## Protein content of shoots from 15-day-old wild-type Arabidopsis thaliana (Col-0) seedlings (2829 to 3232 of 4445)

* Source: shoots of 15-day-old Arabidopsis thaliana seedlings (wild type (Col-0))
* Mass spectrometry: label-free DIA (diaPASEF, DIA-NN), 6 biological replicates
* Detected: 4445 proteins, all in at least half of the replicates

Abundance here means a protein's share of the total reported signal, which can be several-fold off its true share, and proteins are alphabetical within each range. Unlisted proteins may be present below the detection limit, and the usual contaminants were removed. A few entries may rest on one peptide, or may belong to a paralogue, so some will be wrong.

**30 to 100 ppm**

| Gene name | Name |
| --- | --- |
| ABC1K1 | Protein ACTIVITY OF BC1 COMPLEX KINASE 1, chloroplastic |
| ABC4 | 2-carboxy-1,4-naphthoquinone phytyltransferase, chloroplastic |
| ABCB29 | ABC transporter B family member 29, chloroplastic |
| ABCG11 | ABC transporter G family member 11 |
| ABCG12 | ABC transporter G family member 12 |
| ABCG38 | ABC transporter G family member 38 |
| ACA7 | Putative calcium-transporting ATPase 7, plasma membrane-type |
| ADF4 | Actin-depolymerizing factor 4 |
| ADS3 | Palmitoyl-monogalactosyldiacylglycerol delta-7 desaturase, chloroplastic |
| ADT2 | Arogenate dehydratase/prephenate dehydratase 2, chloroplastic |
| AMPD | AMP deaminase |
| APS4 | ATP sulfurylase 4, chloroplastic |
| ARA1 | L-arabinokinase |
| ARD4 | Acireductone dioxygenase 4 |
| At1g02335 | Germin-like protein subfamily 2 member 2 |
| At1g05150 | Uncharacterized TPR repeat-containing protein At1g05150 |
| At1g05350 | Ubiquitin-like modifier-activating enzyme 5 |
| At1g07440 | Tropinone reductase homolog At1g07440 |
| At1g07700 | Thioredoxin-like 4, chloroplastic |
| At1g60690 | Probable aldo-keto reductase 3 |
| At1g77710 | Ubiquitin-fold modifier 1 |
| At2g17695 | UPF0548 protein At2g17695 |
| At2g19790 | AP-4 complex subunit sigma |
| At3g13160 | Small ribosomal subunit protein mS79 (rPPR3b) |
| At3g16190 | Probable inactive nicotinamidase At3g16190 |
| At3g57940 | RNA cytidine acetyltransferase 2 |
| At4g13720 | Inosine triphosphate pyrophosphatase |
| At4g14360 | Probable methyltransferase PMT3 |
| At4g31140 | Glucan endo-1,3-beta-glucosidase 5 |
| At4g32130 | ER membrane protein complex subunit 7 homolog |
| At4g36750 | Probable NAD(P)H dehydrogenase (quinone) FQR1-like 2 |
| At5g22620 | Probable 2-carboxy-D-arabinitol-1-phosphatase |
| At5g58770 | Dehydrodolichyl diphosphate synthase 2 |
| At5g59540 | 1-aminocyclopropane-1-carboxylate oxidase homolog 12 |
| ATS3A | Embryo-specific protein ATS3A |
| AXR4 | Protein AUXIN RESPONSE 4 |
| B'BETA | Serine/threonine protein phosphatase 2A 57 kDa regulatory subunit B' beta isoform |
| BCHB | BEACH domain-containing protein B |
| BGAL9 | Beta-galactosidase 9 |
| BT1 | Adenine nucleotide transporter BT1, chloroplastic/mitochondrial |
| CAR7 | Protein C2-DOMAIN ABA-RELATED 7 |
| CDC5 | Cell division cycle 5-like protein |
| CID12 | Polyadenylate-binding protein-interacting protein 12 |
| CID4 | Polyadenylate-binding protein-interacting protein 4 |
| CPK33 | Calcium-dependent protein kinase 33 |
| CRT3 | Calreticulin-3 |
| CRTISO | Prolycopene isomerase, chloroplastic |
| CRWN3 | Protein CROWDED NUCLEI 3 |
| CSD1 | Superoxide dismutase [Cu-Zn] 1 |
| CSLD3 | Cellulose synthase-like protein D3 |
| CSN7 | COP9 signalosome complex subunit 7 |
| CSY2 | Citrate synthase 2, peroxisomal |
| CUL1 | Cullin-1 |
| CYS1 | Cysteine proteinase inhibitor 1 |
| EGY1 | Probable zinc metalloprotease EGY1, chloroplastic |
| FAAH | Fatty acid amide hydrolase |
| G6PD2 | Glucose-6-phosphate 1-dehydrogenase 2, chloroplastic |
| GBSS1 | Granule-bound starch synthase 1, chloroplastic/amyloplastic |
| GEM | GLABRA2 expression modulator |
| GGCT2;3 | Gamma-glutamylcyclotransferase 2-3 |
| GH3.15 | Indole-3-acetic acid-amido synthetase GH3.15 |
| GLTP1 | Glycolipid transfer protein 1 |
| GPA1 | Guanine nucleotide-binding protein alpha-1 subunit |
| GRV2 | DnaJ homolog subfamily C GRV2 |
| GSTF6 | Glutathione S-transferase F6 |
| GSTU16 | Glutathione S-transferase U16 |
| HAG2 | Histone acetyltransferase type B catalytic subunit |
| HISN6A/HISN6B | Histidinol-phosphate aminotransferase 1, chloroplastic |
| HMGB5 | High mobility group B protein 5 |
| HMT-2 | Homocysteine S-methyltransferase 2 |
| HSP70-16 | Heat shock 70 kDa protein 16 |
| I-2 | Protein phosphatase inhibitor 2 |
| IDH2 | Isocitrate dehydrogenase [NAD] regulatory subunit 2, mitochondrial |
| JMJ30 | Lysine-specific demethylase JMJ30 |
| KCS19 | 3-ketoacyl-CoA synthase 19 |
| LACS3 | Long chain acyl-CoA synthetase 3 |
| LIP5 | Protein HOMOLOG OF MAMMALIAN LYST-INTERACTING PROTEIN 5 |
| MOCS2 | Molybdopterin synthase catalytic subunit |
| ndhD | NAD(P)H-quinone oxidoreductase chain 4, chloroplastic |
| NIFU4 | NifU-like protein 4, mitochondrial |
| NUP1 | Nuclear pore complex protein NUP1 |
| OEP21B | Outer envelope pore protein 21B, chloroplastic |
| ORP3B | Oxysterol-binding protein-related protein 3B |
| P2 | NADP-dependent alkenal double bond reductase P2 |
| PAL2 | Phenylalanine ammonia-lyase 2 |
| PANK2 | Pantothenate kinase 2 |
| PCMP-E55/PCMP-E88 | Pentatricopeptide repeat-containing protein At1g31430 |
| PDLP3 | Plasmodesmata-located protein 3 |
| PER30 | Peroxidase 30 |
| PEX11C | Peroxisomal membrane protein 11C |
| PFD4 | Prefoldin subunit 4 |
| PIN3 | Auxin efflux carrier component 3 |
| PIP5K9 | Phosphatidylinositol 4-phosphate 5-kinase 9 |
| PP7 | Serine/threonine-protein phosphatase 7 |
| PPD2 | PsbP domain-containing protein 2, chloroplastic |
| PRMT3 | Probable protein arginine N-methyltransferase 3 |
| PSL4 | Glucosidase 2 subunit beta |
| PTI11 | PTI1-like tyrosine-protein kinase 1 |
| PUX4 | Plant UBX domain-containing protein 4 |
| PYR1 | Abscisic acid receptor PYR1 |
| QUA3 | Probable pectin methyltransferase QUA3 |
| RABA4B | Ras-related protein RABA4b |
| RBP47B' | Polyadenylate-binding protein RBP47B' |
| RFS6 | Probable galactinol--sucrose galactosyltransferase 6 |
| RH27 | DEAD-box ATP-dependent RNA helicase 27 |
| RNS2 | Ribonuclease 2 |
| RPL19C | Large ribosomal subunit protein eL19y |
| RPN2B | 26S proteasome non-ATPase regulatory subunit 1 homolog B |
| RPN5B | 26S proteasome non-ATPase regulatory subunit 12 homolog B |
| RS31 | Serine/arginine-rich splicing factor RS31 |
| SBT6.1 | Subtilisin-like protease SBT6.1 |
| SCE1 | SUMO-conjugating enzyme SCE1 |
| SDR | Tropinone reductase homolog At2g29360 |
| SEC6 | Exocyst complex component SEC6 |
| SLAH3 | S-type anion channel SLAH3 |
| SMU1 | Suppressor of mec-8 and unc-52 protein homolog 1 |
| SNC1 | Protein SUPPRESSOR OF npr1-1, CONSTITUTIVE 1 |
| SNX1 | Sorting nexin 1 |
| SRC2 | Protein SRC2 homolog |
| SSL12 | Protein STRICTOSIDINE SYNTHASE-LIKE 12 |
| STP1 | Sugar transport protein 1 |
| SYT5 | Synaptotagmin-5 |
| TOM20-3 | Mitochondrial import receptor subunit TOM20-3 |
| TPS6 | Alpha,alpha-trehalose-phosphate synthase [UDP-forming] 6 |
| UBA2 | Ubiquitin-activating enzyme E1 2 |
| UBP1A | Oligouridylate-binding protein 1A |
| UBP7 | Ubiquitin carboxyl-terminal hydrolase 7 |
| UGT74F2 | UDP-glycosyltransferase 74F2 |
| UPL3 | E3 ubiquitin-protein ligase UPL3 |
| URH2 | Probable uridine nucleosidase 2 |
| UXS5 | UDP-glucuronic acid decarboxylase 5 |
| VAMP713 | Vesicle-associated membrane protein 713 |
| VPS29 | Vacuolar protein sorting-associated protein 29 |
| VPS37-2 | Vacuolar protein-sorting-associated protein 37 homolog 2 |
| WAT1 | Protein WALLS ARE THIN 1 |
| WDR12 | Ribosome biogenesis protein WDR12 homolog |
| WLIN2A | LIM domain-containing protein WLIM2a |
| XTH24 | Xyloglucan endotransglucosylase/hydrolase protein 24 |
| YIP4B | Protein YIP4b |

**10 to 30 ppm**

| Gene name | Protein name |
| --- | --- |
| AAP19-1 | AP-1 complex subunit sigma-1 |
| ABCB25 | ABC transporter B family member 25, mitochondrial |
| ABCB26 | ABC transporter B family member 26, chloroplastic |
| ABCB4 | ABC transporter B family member 4 |
| ACER | Alkaline ceramidase |
| ADT5 | Arogenate dehydratase 5, chloroplastic |
| AGD5 | ADP-ribosylation factor GTPase-activating protein AGD5 |
| AGD6 | Probable ADP-ribosylation factor GTPase-activating protein AGD6 |
| AGD8 | Probable ADP-ribosylation factor GTPase-activating protein AGD8 |
| AGM1 | Arabinogalactan O-methyltransferase 1 |
| AGO4 | Protein argonaute 4 |
| AKR4C10 | Aldo-keto reductase family 4 member C10 |
| AKR4C11 | Aldo-keto reductase family 4 member C11 |
| AP17 | AP-2 complex subunit sigma |
| APL2 | Glucose-1-phosphate adenylyltransferase large subunit 2, chloroplastic |
| APS3 | ATP-sulfurylase 3, chloroplastic |
| APUM5 | Pumilio homolog 5 |
| ARGAH1 | Arginase 1, mitochondrial |
| ASA2 | Anthranilate synthase alpha subunit 2, chloroplastic |
| ASP4 | Aspartate aminotransferase, cytoplasmic isozyme 2 |
| At1g06550 | 3-hydroxyisobutyryl-CoA hydrolase-like protein 5 |
| At1g19450 | Sugar transporter ERD6-like 4 |
| At1g30570 | Probable receptor-like protein kinase At1g30570 |
| At1g33811 | GDSL esterase/lipase At1g33811 |
| At1g55890 | Small ribosomal subunit protein mS78 (rPPR3a) |
| At1g58310 | Putative F-box protein At1g58310 |
| At1g62600 | Flavin-containing monooxygenase FMO GS-OX-like 4 |
| At1g66250 | Glucan endo-1,3-beta-glucosidase 2 |
| At1g66530 | Arginine--tRNA ligase, cytoplasmic |
| At1g78140 | Uncharacterized methyltransferase At1g78140, chloroplastic |
| At2g01600 | Putative clathrin assembly protein At2g01600 |
| At2g03980 | GDSL esterase/lipase At2g03980 |
| At2g21590 | Probable glucose-1-phosphate adenylyltransferase large subunit, chloroplastic |
| At2g26230 | Uricase |
| At2g26730 | Probable inactive receptor kinase At2g26730 |
| At2g37230 | Large ribosomal subunit protein mL102 (rPPR5) |
| At2g38710 | Uncharacterized protein At2g38710 |
| At3g04760 | Pentatricopeptide repeat-containing protein At3g04760, chloroplastic |
| At3g05180 | GDSL esterase/lipase At3g05180 |
| At3g15590 | Pentatricopeptide repeat-containing protein At3g15590, mitochondrial |
| At3g19950 | E3 ubiquitin-protein ligase RING1-like |
| At3g23620 | Ribosome production factor 2 homolog |
| At3g26560 | Probable pre-mRNA-splicing factor ATP-dependent RNA helicase DEAH5 |
| At3g45770 | Enoyl-[acyl-carrier-protein] reductase, mitochondrial |
| At3g48380 | Probable Ufm1-specific protease |
| At3g58180 | Deoxyhypusine hydroxylase |
| At3g59020 | Importin beta-like SAD2 homolog |
| At3g59040 | Pentatricopeptide repeat-containing protein At3g59040 |
| At3g59480 | Probable fructokinase-4 |
| At4g16260 | Probable glucan endo-1,3-beta-glucosidase At4g16260 |
| At5g08100 | Isoaspartyl peptidase/L-asparaginase 1 |
| At5g12110 | Elongation factor 1-beta 1 |
| At5g12190 | Splicing factor 3B subunit 6-like protein |
| At5g14170 | SWI/SNF complex component SNF12 homolog |
| At5g15810 | tRNA (guanine(26)-N(2))-dimethyltransferase 1 |
| At5g16730 | WEB family protein At5g16730, chloroplastic |
| At5g27410 | Branched-chain-amino-acid aminotransferase-like protein 2 |
| At5g34940 | Heparanase-like protein 3 |
| At5g44400 | Berberine bridge enzyme-like 26 |
| At5g62290 | Chloride conductance regulatory protein ICln |
| BAM1 | Beta-amylase 1, chloroplastic |
| BCE2 | Lipoamide acyltransferase component of branched-chain alpha-keto acid dehydrogenase complex, mitochondrial |
| BGLU40 | Beta-glucosidase 40 |
| BRN1 | RNA-binding protein BRN1 |
| BSK3 | Serine/threonine-protein kinase BSK3 |
| BSL2 | Serine/threonine-protein phosphatase BSL2 |
| CASP | Protein CASP |
| CATHB2 | Cathepsin B-like protease 2 |
| CB5-A | Cytochrome b5 isoform A |
| CBL3 | Calcineurin B-like protein 3 |
| CBSCBSPB3 | CBS domain-containing protein CBSCBSPB3 |
| CBSCBSPB5/CBSCBSPB4 | CBS domain-containing protein CBSCBSPB5 |
| CHY1 | 3-hydroxyisobutyryl-CoA hydrolase 1 |
| CID6 | Polyadenylate-binding protein-interacting protein 6 |
| CIPK26 | CBL-interacting serine/threonine-protein kinase 26 |
| CKS1/CKS2 | Cyclin-dependent kinases regulatory subunit 1 |
| CLPD | Chaperone protein ClpD, chloroplastic |
| CM1 | Chorismate mutase 1, chloroplastic |
| COX6A | Cytochrome c oxidase subunit 6a, mitochondrial |
| CPK29 | Calcium-dependent protein kinase 29 |
| CPK32 | Calcium-dependent protein kinase 32 |
| CRK2 | CDPK-related kinase 2 |
| CRR42 | Protein CHLORORESPIRATORY REDUCTION 42, chloroplastic |
| CRWN4 | Protein CROWDED NUCLEI 4 |
| CSN2 | COP9 signalosome complex subunit 2 |
| CSN6A | COP9 signalosome complex subunit 6a |
| CSN8 | COP9 signalosome complex subunit 8 |
| CSU2 | Protein COP1 SUPPRESSOR 2 |
| CTN | Splicing factor Cactin |
| CXE4 | Probable carboxylesterase 4, mitochondrial |
| CYP18-1 | Peptidyl-prolyl cis-trans isomerase CYP18-1 |
| CYP22 | Peptidyl-prolyl cis-trans isomerase CYP22 |
| CYP71B2 | Cytochrome P450 71B2 |
| CYP71B6 | Cytochrome P450 71B6 |
| CYTB5-B | Cytochrome b5 isoform B |
| DER1 | Derlin-1 |
| DLD | D-lactate dehydrogenase [cytochrome], mitochondrial |
| DOT2 | SART-1 family protein DOT2 |
| ECH2 | Enoyl-CoA hydratase 2, peroxisomal |
| ECHIA | Probable enoyl-CoA hydratase 1, peroxisomal |
| ECI3 | Enoyl-CoA delta isomerase 3 |
| ECR1 | NEDD8-activating enzyme E1 catalytic subunit |
| ECT3 | YTH domain-containing protein ECT3 |
| EHD1 | EH domain-containing protein 1 |
| EIF4E1 | Eukaryotic translation initiation factor 4E-1 |
| ENP1 | Bystin |
| ERF1-1 | Eukaryotic peptide chain release factor subunit 1-1 |
| ERF1-3 | Eukaryotic peptide chain release factor subunit 1-3 |
| ETFA | Electron transfer flavoprotein subunit alpha, mitochondrial |
| EXO70A1 | Exocyst complex component EXO70A1 |
| F3H | Naringenin,2-oxoglutarate 3-dioxygenase |
| FAO4B | Long-chain-alcohol oxidase FAO4B |
| FHIT | Bifunctional bis(5'-adenosyl)-triphosphatase/adenylylsulfatase FHIT |
| FIS1A | Mitochondrial fission 1 protein A |
| FKBP17-1 | Peptidyl-prolyl cis-trans isomerase FKBP17-1, chloroplastic |
| FTB | Protein farnesyltransferase subunit beta |
| FTSH12 | ATP-dependent zinc metalloprotease FTSH 12, chloroplastic |
| FTSH3 | ATP-dependent zinc metalloprotease FTSH 3, mitochondrial |
| FTSHI2 | Probable inactive ATP-dependent zinc metalloprotease FTSHI 2, chloroplastic |
| FTSHI5 | Probable inactive ATP-dependent zinc metalloprotease FTSHI 5, chloroplastic |
| GH3.6 | Indole-3-acetic acid-amido synthetase GH3.6 |
| GNAT7 | GCN5-related N-acetyltransferase 7, chloroplastic |
| GPAT9 | Glycerol-3-phosphate acyltransferase 9 |
| GPX8 | Probable glutathione peroxidase 8 |
| GSTU7 | Glutathione S-transferase U7 |
| GSTU8 | Glutathione S-transferase U8 |
| HCF107 | Protein high chlorophyll fluorescent 107 |
| HDA19 | Histone deacetylase 19 |
| HERK1 | Receptor-like protein kinase HERK 1 |
| HIPP39 | Heavy metal-associated isoprenylated plant protein 39 |
| HIR4 | Hypersensitive-induced response protein 4 |
| HTD1 | Protein HEAT STRESS TOLERANT DWD 1 |
| IJ | Protein Iojap, chloroplastic |
| IMP1B | Mitochondrial ATP-independent inner membrane protease subunit 2 |
| IQD31 | Protein IQ-DOMAIN 31 |
| IWS1 | Protein IWS1 homolog 1 |
| KAT5 | 3-ketoacyl-CoA thiolase 5, peroxisomal |
| KEU | SNARE-interacting protein KEULE |
| KING1 | SNF1-related protein kinase regulatory subunit gamma-1 |
| LACS8 | Long chain acyl-CoA synthetase 8 |
| LARP1A | La-related protein 1A |
| LCKB2 | Sphingoid long-chain bases kinase 2, mitochondrial |
| LEA14 | Probable desiccation-related protein LEA14 |
| LIG1 | DNA ligase 1 |
| LIP2 | Octanoyltransferase LIP2, mitochondrial |
| LPCAT2 | Lysophospholipid acyltransferase 2 |
| LPP3 | Putative lipid phosphate phosphatase 3, chloroplastic |
| LRX3 | Leucine-rich repeat extensin-like protein 3 |
| MAP1A | Methionine aminopeptidase 1A |
| MAP1D | Methionine aminopeptidase 1D, chloroplastic/mitochondrial |
| MEE39 | Probable LRR receptor-like serine/threonine-protein kinase MEE39 |
| MEE40 | Pentatricopeptide repeat-containing protein At3g53700, chloroplastic |
| MENG | 2-phytyl-1,4-beta-naphthoquinone methyltransferase, chloroplastic |
| MKK4/MKK5 | Mitogen-activated protein kinase kinase 4 |
| MOB1B/MOB1A | MOB kinase activator-like 1B |
| MORF5 | Multiple organellar RNA editing factor 5, chloroplastic/mitochondrial |
| MPK6 | Mitogen-activated protein kinase 6 |
| MSR2 | Protein MANNAN SYNTHESIS-RELATED 2 |
| MSRB5 | Peptide methionine sulfoxide reductase B5 |
| MTX1 | Mitochondrial outer membrane import complex protein METAXIN |
| NOC3 | Nucleolar complex-associated protein 3 |
| NRPB2 | DNA-directed RNA polymerase II subunit 2 |
| NUDT1 | Nudix hydrolase 1 |
| NUDT19 | Nudix hydrolase 19, chloroplastic |
| OPT3 | Oligopeptide transporter 3 |
| OTU1 | OVARIAN TUMOR DOMAIN-containing deubiquitinating enzyme 1 |
| P58IPK | DnaJ protein P58IPK homolog |
| PAC | Protein PALE CRESS, chloroplastic |
| PAE12 | Pectin acetylesterase 12 |
| PAF2 | Proteasome subunit alpha type-1-B |
| PAO5 | Probable polyamine oxidase 5 |
| PBB2 | Proteasome subunit beta type-7-B |
| PDC2 | Pyruvate decarboxylase 2 |
| PDE338 | Protein PIGMENT DEFECTIVE 338, chloroplastic |
| PER3 | Peroxidase 3 |
| PER33 | Peroxidase 33 |
| PFK1 | ATP-dependent 6-phosphofructokinase 1 |
| PIP2-3 | Aquaporin PIP2-3 |
| PME1 | Pectinesterase 1 |
| PP2A3 | Serine/threonine-protein phosphatase PP2A-3 catalytic subunit |
| PP2C79 | Probable protein phosphatase 2C 79 |
| PREP2 | Presequence protease 2, chloroplastic/mitochondrial |
| PRL1 | Protein pleiotropic regulatory locus 1 |
| PRS1 | Ribose-phosphate pyrophosphokinase 1, chloroplastic |
| PRS3 | Ribose-phosphate pyrophosphokinase 3, chloroplastic |
| PSB27-2 | Photosystem II D1 precursor processing protein PSB27-H2, chloroplastic |
| PSD3 | Phosphatidylserine decarboxylase proenzyme 3 |
| PUX8 | Plant UBX domain-containing protein 8 |
| PYD3 | Beta-ureidopropionase |
| RABA1I | Ras-related protein RABA1i |
| RAD23A | Probable ubiquitin receptor RAD23a |
| RAD23B | Ubiquitin receptor RAD23b |
| RAF24 | RAF-like serine/threonine-protein kinase 24 |
| RANGAP2 | RAN GTPase-activating protein 2 |
| RECA | DNA repair protein recA homolog 1, chloroplastic |
| REIL1 | Cytoplasmic 60S subunit biogenesis factor REI1 homolog 1 |
| RH12 | DEAD-box ATP-dependent RNA helicase 12 |
| RH21 | DEAD-box ATP-dependent RNA helicase 21 |
| RH39 | DEAD-box ATP-dependent RNA helicase 39 |
| RH47 | DEAD-box ATP-dependent RNA helicase 47, mitochondrial |
| RH52 | DEAD-box ATP-dependent RNA helicase 52 |
| RIBA3 | Monofunctional riboflavin biosynthesis protein RIBA 3, chloroplastic |
| RKL1 | Probable inactive receptor kinase At1g48480 |
| RPL3B | Large ribosomal subunit protein uL3m |
| RRA3 | Arabinosyltransferase RRA3 |
| RRP6L2 | Protein RRP6-like 2 |
| SAD2 | Importin beta-like SAD2 |
| SCAB2 | Stomatal closure-related actin-binding protein 2 |
| SCL5 | Scarecrow-like protein 5 |
| SCP2 | Sterol carrier protein 2 |
| SCYL2B | SCY1-like protein 2 B |
| SDC | Serine decarboxylase |
| SEC23A | Protein transport protein SEC23 A |
| SEC23B | Protein transport protein SEC23 B |
| SEC23D | Protein transport protein SEC23 D |
| SGPP | Haloacid dehalogenase-like hydrolase domain-containing protein Sgpp |
| SOT12 | Cytosolic sulfotransferase 12 |
| SPS4 | Sucrose-phosphate synthase 4 |
| SQD2 | Sulfoquinovosyl transferase SQD2 |
| SQS1 | Squalene synthase 1 |
| SRK2D | Serine/threonine-protein kinase SRK2D |
| SRP9 | Signal recognition particle 9 kDa protein |
| SSRP1 | FACT complex subunit SSRP1 |
| STY46 | Serine/threonine-protein kinase STY46 |
| SYCO | Cysteine--tRNA ligase, chloroplastic/mitochondrial |
| TAF15B | Transcription initiation factor TFIID subunit 15b |
| TET8 | Tetraspanin-8 |
| TFCB | Tubulin-folding cofactor B |
| TGA5 | Transcription factor TGA5 |
| TH1 | Thiamine biosynthetic bifunctional enzyme TH1, chloroplastic |
| THA2 | Probable low-specificity L-threonine aldolase 2 |
| TIC32 | Short-chain dehydrogenase TIC 32, chloroplastic |
| TIM17-2 | Mitochondrial import inner membrane translocase subunit TIM17-2 |
| TIP41L | TIP41-like protein |
| TOL2 | TOM1-like protein 2 |
| TOL9 | TOM1-like protein 9 |
| TOM1 | Tobamovirus multiplication protein 1 |
| TOM2A | Tobamovirus multiplication protein 2A |
| TOM2AH2 | Tetraspanin-18 |
| TOR | Serine/threonine-protein kinase TOR |
| TRS130 | Trafficking protein particle complex II-specific subunit 130 homolog |
| TRX5 | Thioredoxin H5 |
| TUBG1/TUBG2 | Tubulin gamma-1 chain |
| UAH | Ureidoglycolate hydrolase |
| UBA2A | UBP1-associated protein 2A |
| UBA2C | UBP1-associated protein 2C |
| UBC27 | Ubiquitin-conjugating enzyme E2 27 |
| UBC4 | Ubiquitin-conjugating enzyme E2 4 |
| UGE4 | UDP-glucose 4-epimerase 4 |
| UGT76C5 | UDP-glycosyltransferase 76C5 |
| UGT80A2 | Sterol 3-beta-glucosyltransferase UGT80A2 |
| UKL1 | Uridine/cytidine kinase UKL1, chloroplastic |
| UPF1 | Regulator of nonsense transcripts 1 homolog |
| UROS | Uroporphyrinogen-III synthase, chloroplastic |
| UXS2 | UDP-glucuronic acid decarboxylase 2 |
| VAC14 | Protein VAC14 homolog |
| VAMP727 | Vesicle-associated membrane protein 727 |
| VIP3 | WD repeat-containing protein VIP3 |
| VPS2.1 | Vacuolar protein sorting-associated protein 2 homolog 1 |
| VPS35A | Vacuolar protein sorting-associated protein 35A |
| WAV2 | Alpha/beta hydrolase domain-containing protein WAV2 |
| XERO2 | Dehydrin Xero 2 |
| XK1 | D-ribulose kinase |
| XPO1B | Protein EXPORTIN 1B |
| XRN3 | 5'-3' exoribonuclease 3 |